PAF1 (RNA polymerase II-associated factor 1 homolog), Gallus gallus

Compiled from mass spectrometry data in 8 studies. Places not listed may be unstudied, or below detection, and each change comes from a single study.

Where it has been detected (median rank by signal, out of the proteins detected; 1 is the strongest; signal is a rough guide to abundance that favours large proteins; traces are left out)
• midbrain  no. 1400 of 5800 (1 study)
• bursa of Fabricius (Gallus gallus with Reticuloendotheliosis virus)  no. 1400 of 5600 (1 study)
• DT40 cells  no. 1900 of 5100 (2 studies, 1500 to 2300)
• chondrogenic micromass culture  no. 2900 of 5900 (1 study)
• brain  no. 3400 of 6300 (1 study)
• liver  no. 3300 of 5300 (1 study)

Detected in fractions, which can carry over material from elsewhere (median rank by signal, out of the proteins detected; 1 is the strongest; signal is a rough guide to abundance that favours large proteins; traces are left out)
• DT40 cells, chromatin  no. 1100 of 4200 (1 study)

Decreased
• day 15 vs day 1 of chondrogenic culture [chondrogenic micromass cultures from chicken embryonic limb bud chondroprogenitor cells]: 1.9-fold (n=3)

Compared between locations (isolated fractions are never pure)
• migrasomes (collagen) vs cell body [Gallus gallus embryo cells]: 1.6-fold lower (n=3)
• migrasomes (trypsin) vs cell body [Gallus gallus embryo cells]: 1.3-fold lower (n=2)